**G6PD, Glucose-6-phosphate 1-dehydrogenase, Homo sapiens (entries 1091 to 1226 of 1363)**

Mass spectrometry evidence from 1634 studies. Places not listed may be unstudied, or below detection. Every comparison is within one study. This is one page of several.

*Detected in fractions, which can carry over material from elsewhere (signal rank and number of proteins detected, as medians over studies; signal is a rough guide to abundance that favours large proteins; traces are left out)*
* HEK293T cells, extracellular vesicles: rank 900 of 4200 (1 study)
* T128 cells, cell surface: rank 750 of 2800 (1 study)
* fetal cortex cerebroids, cellular CHAPS-soluble fraction: rank 740 of 2700 (1 study)
* P493-6 cells, membranes: rank 770 of 2700 (1 study)
* angular gyrus, sarkosyl-insoluble fraction: rank 1300 of 7500 (1 study)
* ASC52telo cells, extracellular vesicles: rank 930 of 3700 (1 study)
* NBL-S cells, plasma membrane: rank 1100 of 4800 (1 study)
* LAPC-4 cells, extracellular vesicles: rank 1200 of 5600 (1 study)
* L363 cells, cell surface: rank 890 of 3000 (1 study)
* plasma cells, cell surface: rank 970 of 3500 (1 study)
* 16HBE14o- cells, microvesicles (Homo sapiens with Mycobacteroides abscessus): rank 1100 of 4500 (1 study)
* SK-N-AS cells, plasma membrane: rank 1100 of 4400 (1 study)
* glioblastoma cells, mitochondria-associated membranes: rank 1700 of 7500 (1 study)

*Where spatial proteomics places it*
* cytosol: U2OS cells, Flp-In 293 cells, HFFF2 cells, HEK293 cells, SGBS adipocytes, SGBS preadipocytes, THP-1 cells, HaCaT cells, iPSC-CMs, CFBE41o- cells, A549 cells
* cytoplasm: MRC-5 cells, fibroblasts, liver, HCT116 cells

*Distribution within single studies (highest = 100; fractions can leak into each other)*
* autonomic ganglia cancer cell lines 100, kidney cancer cell lines 88, thyroid cancer cells 70, pleura cancer cell lines 67, down to ovary cancer cell lines 27
* PC-3 cells 100, RERF-LC-KJ cells 24, ABC-1 cells 24
* SK-BR-3 cells 100, MCF7 cells 97, LCC2 cells 94, HCC1954 cells 68, down to HCC1937 cells 39
* BT-20 cells 100, MCF7 cells 89, HCC38 cells 58, HCC1419 cells 48, down to CAL-51 cells 25
* MDA-MB-453 cells 100, SUM185PE cells 95, MDA-MB-231 cells 42, MDA-MB-468 cells 32, down to HCC1599 cells 19
* hepatic stellate cells 100, liver sinusoidal endothelial cells 94, Kupffer cells 25
* foreskin fibroblasts 100, embryoid bodies 36, induced pluripotent stem cells 31
* HT-29 cells 100, RKO cells 22, induced pluripotent stem cells 18
* foreskin fibroblasts 100, embryonic stem cells 54, embryoid bodies 52
* Caki-2 cells 100, A-498 cells 68, ECRF24 cells 26, Caki-1 cells 17, down to ACHN cells 10
* BEL-1 cells cell surface 100, EBV B lymphoblastoid cells cell surface 21, RS4;11 cells cell surface 20, BV-173 cells cell surface 16, down to SUP-B15 cells cell surface 3
* BT-20 cells 100, MCF7 cells 33, MDA-MB-415 cells 24, HCC1937 cells 5, down to T47D cells 3
* MM1 cells 100, SKM-1 cells 81, SET-2 cells 78, PL-21 cells 77, down to UT-7 cells 26
* TALL-104 cells 100, Kasumi-10 cells 72, NALL-1 cells 64, CCRF-HSB-2 cells 57, down to REH cells 32
* MDA-MB-453 cells extracellular vesicles 100, ZR-75 cells extracellular vesicles 20, MCF7 cells extracellular vesicles 13, MDA-MB-231 cells extracellular vesicles 6
* COR-L24 cells 100, SU.86.86 cells 72, TT cells 26, KYSE-270 cells 23
* Hs 766T cells 100, AsPC-1 cells 29, MIA PaCa-2 cells 20, PL45 cells 18
* foreskin fibroblasts 100, 2102Ep cells 41, embryonic stem cells 17
* SK-BR-3 cells membranes 100, PNT2 cells membranes 5
* NUGC cells 100, HFE cells 30, MKN cells 26
* SK-N-AS cells 100, CAL-33 cells 51, Jurkat cells 40, HEK293T cells 15
* U2OS cells 100, RPE1 cells 46, HCT116 cells 28, HEK293T cells 15
* HuH-1 cells 100, SNU-387 cells 62, PLC/PRF/5 cells 10, HLF cells 8, down to HLE cells 3
* MCF7 cells 100, NCI-H2030 cells 31, K562 cells 20, NCI-H1975 cells 19, down to LPS141 cells 5
* H929 cells extracellular vesicles 100, U266 cells extracellular vesicles 89, MM.1S cells extracellular vesicles 7
* SW1990 cells 100, PANC-1 cells 59, HPAC cells 44, AsPC-1 cells 31, down to MIA PaCa-2 cells 18
* A549 cells 100, MCF7 cells 51, GAMG cells 37, HepG2 cells 27, down to HEK293 cells 5
* NCI-H1437 cells culture medium 100, NCI-H1975 cells culture medium 20, NCI-H23 cells culture medium 7
* astrocytes 100, GIN8 cells 66, GIN28 cells 51, GIN31 cells 42
* astrocytes membranes 100, GIN8 cells membranes 77, GIN28 cells membranes 70, GIN31 cells membranes 40
* PANC-1 cells 100, PANC-1 and stellate cell co-culture 78, pancreatic stellate cells 30
* PANC-1 cells 100, PANC-1 and stellate cell co-culture 91, pancreatic stellate cells 42
* SK-OV-3 cells 100, CaOV3 cells 55, JHOC-5 cells 29, KURAMOCHI cells 22, down to ES-2 cells 9
* red blood cells 100, reticulocytes 90, bone marrow reticulocytes 28
* gastric tumor tissue 100, gastric tumor tissue immune cells 50, gastric tumor stroma 50
* fractions of neural stem cells: cytosol 100, whole 85, nucleus 22
* MDA-MB-231 cells 100, BT-549 cells 99, MCF10A cells 35

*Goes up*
* PeS-9 (4 µM, 48 h) vs DMSO vehicle [human 22Rv1 prostate cancer cells]: 2× (n=3)
* auranofin vs untreated control [human A375 melanoma cells]: 1.8× (n=3)
* riboflavin-deficient vs 1 µM riboflavin medium, 96 h [human A375 melanoma cells]: 1.6× (n=5)
* riboflavin-deficient vs 1 µM riboflavin medium, 144 h [human A375 melanoma cells]: 2.1× (n=5)
* doxycycline-induced EWSR1-FLI1 knockdown vs untreated [human A673 Ewing sarcoma cells with doxycycline-inducible EWSR1-FLI1 shRNA]: 2.3× (n=3)
* 7 days storage vs immediate processing, citrate tube [large extracellular vesicles isolated from blood plasma of healthy adults]: 3× (n=3)
* 20 µM E2 vs untreated [human BT474 breast cancer cells]: 2× (n=4)
* BT-549 triple-negative breast cancer cells vs non-tumorigenic MCF-10A cells [human BT-549 breast cancer cells vs human MCF-10A breast epithelial cells]: 2.8× (n=9)
* SARS-CoV-2 infection (24 h) vs mock [human Calu-3 cells]: 2.2× (n=3)
* colon tumour vs non-tumour mucosa [extracellular vesicles isolated from the interstitium of human colon tissue]: 1.9× (n=10)
* PCM554 vs control [human colon cancer epithelial cells in culture]: 1.6× (n=3)
* colorectal cancer vs adenoma [colorectal carcinoma tissue vs colorectal adenoma tissue]: 1.7× (n=30)
* colorectal adenocarcinoma vs matched benign colonic mucosa [colorectal adenocarcinoma tissue of colorectal cancer patients vs colonic mucosa of colorectal cancer patients]: 1.7× (n=15)
* covalent PIN1 inhibitor CL41 vs DMSO [cultured human cells]: 1.5× (n=2)
* covalent PIN1 inhibitor CL71 vs DMSO [cultured human cells]: 1.4× (n=2)
* covalent PIN1 inhibitor CL74 vs DMSO [cultured human cells]: 1.6× (n=2)
* FBL knockdown vs scrambled control, 96 h [cultured human cells]: 1.3× (n=3)
* rosiglitazone vs solvent control [adipocytes differentiated in culture from stromal vascular fraction cells of human subcutaneous adipose tissue]: 2.3× (n=7)
* colorectal cancer vs no lesion [stool from people with a positive fecal immunochemical test]: 2.6× (n=46)
* YRDC knockdown vs control knockdown, both in high threonine medium [human GSC456 glioblastoma stem cells]: 1.4× (n=4)
* ADAM12S overexpression vs ZsGreen control [human H1688 small cell lung cancer cells stably expressing ZsGreen]: 1.8× (n=3)
* NAA38 knockout vs wild type [human HAP1 cells]: 2.2× (n=4)
* gefitinib-resistant HCC827/GR vs parental HCC827 [human HCC827 lung adenocarcinoma cells]: 2.8× (n=3)
* Melissa officinalis extract (375 µg/ml, 48 h) vs vehicle control [human HCT116 colorectal carcinoma cells]: 1.4× (n=3)
* auranofin vs untreated control [human HCT116 colorectal carcinoma cells]: 2.5× (n=3)
* CSC-enriched spheroids in serum-free 3D culture vs adherent parental cells in serum-containing medium [human HCT116 colorectal cancer cells]: 1.6× (n=3)
* GTPBP8 knockout vs wild type [mitochondria isolated from human HEK293 cells]: 2.4× (n=3)
* MVO26630 (AEP inhibitor, 24 h) vs untreated [human HEK293 cells]: 1.8× (n=3)
* MG132 vs DMSO in cysteine-free medium [human HEK293T cells]: 2.1× (n=4)
* MLN4924 vs DMSO in cysteine-free medium [human HEK293T cells]: 1.8× (n=4)
* 14 days on 2D polystyrene vs day 0 [CD34-positive hematopoietic stem cells from mobilized peripheral blood of healthy donors, expanded in vitro]: 1.6× (n=4)
* 5 µM tebufenpyrad (24 h) vs DMSO solvent control [culture medium of differentiated human HepaRG cells]: 4.3× (n=3)
* 10 µM tebufenpyrad (24 h) vs DMSO solvent control [culture medium of differentiated human HepaRG cells]: 10× (n=3)
* HNF4A DNA-binding domain deletion vs wild type, at day 16 [immature hepatocytes (day 16 of differentiation) derived from human embryonic stem cells]: 3.4× (n=4)
* venetoclax-azacitidine resistant subline vs parental [human HL-60 acute myeloid leukemia cells]: 2.7× (n=4)
* ATRA (10 µM, 72 h) vs no ATRA, wild type [human HL-60 cells]: 1.9× (n=2)
* PSTK knockout vs wild type [human HT-1080 cells]: 1.7× (n=5)
* PSTK knockout vs wild type, both treated with BSO [human HT-1080 cells]: 1.6× (n=5)
* ionizing radiation-induced senescence vs proliferating cells [human hTERT RPE-1 retinal pigment epithelial cells]: 1.9× (n=4)
* day 7 vs day 0 of differentiation [human imBMEP-A immortalized bone marrow erythroid progenitor cells]: 5.4× (n=8)
* Inflachromene (5 days) vs untreated [proliferative early-passage human IMR90 lung fibroblasts]: 2.8× (n=3)
* serum starvation (0.01% FBS, 1 day) vs complete medium [proliferative early-passage human IMR90 lung fibroblasts]: 3.4× (n=3)
* induced hepatocytes vs iPSCs, both control [induced hepatocytes differentiated from human iPSCs in culture vs human induced pluripotent stem cells]: 1.5× (n=5)
* day 8 vs day 0 of neuronal differentiation [H9 human embryonic stem cells differentiating into induced neurons by NGN2 induction]: 1.4× (n=2)
* day 10 vs day 0 of neuronal differentiation [H9 human embryonic stem cells differentiating into induced neurons by NGN2 induction]: 1.7× (n=2)
* day 12 vs day 0 of neuronal differentiation [H9 human embryonic stem cells differentiating into induced neurons by NGN2 induction]: 1.6× (n=2)
* lesional vs non-lesional skin of psoriasis patients [laser-microdissected inner epidermis (excluding stratum corneum) of human skin biopsies]: 1.6× (n=8)
* lesional psoriasis skin vs healthy control skin [laser-microdissected inner epidermis (excluding stratum corneum) of human skin biopsies]: 1.8× (n=8)
* day 7 of neuronal differentiation vs undifferentiated iPSCs [human KOLF2.1J iPSCs differentiated into neurons in culture]: 2.4× (n=5)
* day 10 of neuronal differentiation vs undifferentiated iPSCs [human KOLF2.1J iPSCs differentiated into neurons in culture]: 2.5× (n=5)
* day 14 of neuronal differentiation vs undifferentiated iPSCs [human KOLF2.1J iPSCs differentiated into neurons in culture]: 2.1× (n=5)
* day 21 of neuronal differentiation vs undifferentiated iPSCs [human KOLF2.1J iPSCs differentiated into neurons in culture]: 1.7× (n=5)
* day 5 vs day 0 of doxycycline-induced NGN3 differentiation [human NGN3-inducible iPSC-derived neurons (NGN3m line) differentiated in culture]: 1.5× (n=3)
* day 5 vs day 3 of doxycycline-induced NGN3 differentiation [human NGN3-inducible iPSC-derived neurons (NGN3m line) differentiated in culture]: 2.2× (n=3)
* HSP90beta knockout vs empty vector [human K562 cells]: 1.7× (n=5)
* ATP6V1E1 knockdown vs non-targeting control [lysosomes isolated by Lyso-IP from human K562 CRISPRi cells (total lysosomal extract)]: 2.2× (n=3)
* chromophobe renal cell carcinoma tumour vs adjacent healthy kidney tissue [adjacent non-tumour kidney tissue from patients with chromophobe renal cell carcinoma]: 1.9× (n=10)
* day 34 vs day 22 of differentiation [kidney organoids differentiated from human induced pluripotent stem cells]: 1.5× (n=3)
* hepatocellular carcinoma tumor vs adjacent non-tumor tissue [liver tissue from patients with hepatocellular carcinoma]: 2.7× (n=124)
* hepatocellular carcinoma tumor vs matched adjacent non-tumor tissue [liver tissue of hepatocellular carcinoma patients]: 2.9× (n=8)
* lymphocyte-rich hepatocellular carcinoma vs adjacent normal tissue [formalin-fixed paraffin-embedded liver tissue from patients with hepatocellular carcinoma]: 2.3× (n=13)
* severe alcohol-related hepatitis vs healthy liver [RIPA-soluble protein fraction of human liver tissue]: 4.5× (n=11)
* alcohol-related cirrhosis vs healthy liver [RIPA-soluble protein fraction of human liver tissue]: 2.5× (n=11)
* apalutamide-resistant vs parental [human LNCaP prostate cancer cells grown as 3D organoids in matrix]: 1.5× (n=4)
* day 15 of differentiation vs day 0, wild type [human LUHMES cells differentiated towards neurons in culture]: 4.2× (n=3)
* CL1-5 cell line vs CL1-0 cell line [membrane proteins from human lung adenocarcinoma cell lines]: 3.7× (n=3)
* M1 macrophages vs monocytes [monocyte-derived myeloid cells from healthy human blood donors vs monocytes from healthy human blood donors]: 2.7× (n=3)
* M2 macrophages vs monocytes [monocyte-derived myeloid cells from healthy human blood donors vs monocytes from healthy human blood donors]: 3.6× (n=3)
* long-term estrogen-deprived (LTED) vs parental, both serum-starved and unstimulated [human MCF7 breast cancer cells]: 2.3× (n=3)
* long-term estrogen-deprived (LTED) cells in their own estrogen-free medium vs parental cells in normal medium [human MCF7 breast cancer cells]: 2.6× (n=3)
* long-term estrogen deprivation vs parental regular medium [human MCF7 breast cancer cells]: 1.8× (n=3)
* palbociclib (7 days) vs DMSO, in serum-containing medium [human MDA-MB-231 breast cancer cells]: 2.5× (n=2)
* palbociclib (7 days) vs DMSO, serum-free medium for the last 24 h [human MDA-MB-231 breast cancer cells]: 2.3× (n=3)
* palbociclib (7 days) vs DMSO [serum-free culture medium of human MDA-MB-231 breast cancer cells]: 1.9× (n=3)
* MDA-MB-231 triple-negative breast cancer cells vs non-tumorigenic MCF-10A cells [human MDA-MB-231 breast cancer cells vs human MCF-10A breast epithelial cells]: 2.8× (n=9)
* WEHI-092 (6 h) vs DMSO [human MDA-MB-231 breast cancer cells]: 1.6× (n=5)
* radioresistant vs parental (radiosensitive) [human MDA-MB-231 triple-negative breast cancer cells]: 2.1× (n=3)
* doxycycline-induced EWSR1-FLI1 knockdown vs untreated [human MHH-ES-1 Ewing sarcoma cells with doxycycline-inducible EWSR1-FLI1 shRNA]: 1.6× (n=3)
* 100 nM crenolanib vs DMSO control [extracellular vesicles secreted by human MOLM-14 acute myeloid leukemia cells]: 1.3× (n=3)
* doxycycline-induced CDS2 knockout vs DMSO vehicle [human OMM2.5 uveal melanoma cells expressing Cas9 with a doxycycline-inducible CDS2 sgRNA]: 1.5× (n=3)
* RMC-7977 (168 h) vs DMSO [human PANC-1 pancreatic cancer cells]: 2.1× (n=3)
* acinar cell carcinoma vs normal [formalin-fixed paraffin-embedded pancreas tissue from people]: 3.5× (n=9)
* pancreatoblastoma vs normal [formalin-fixed paraffin-embedded pancreas tissue from people]: 2.7× (n=9)